Ral GTPase activating protein catalytic subunit alpha 1 (RALGAPA1) in Sus scrofa [A0A5G2QAH7]

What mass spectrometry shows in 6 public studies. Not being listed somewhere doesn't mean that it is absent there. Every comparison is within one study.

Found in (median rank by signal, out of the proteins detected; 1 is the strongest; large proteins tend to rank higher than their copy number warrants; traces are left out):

  caudate nucleus; #1100 of 5100 (1 study)
  cerebral cortex; #1800 of 4600 (1 study)
  granulosa cells; #1500 of 3100 (1 study)
  pituitary gland; #2700 of 6400 (1 study)
  anterior pituitary cells; #3600 of 6400 (1 study)
  lung; #3500 of 6100 (1 study)
  pancreatic ductal organoids; #5100 of 8300 (1 study)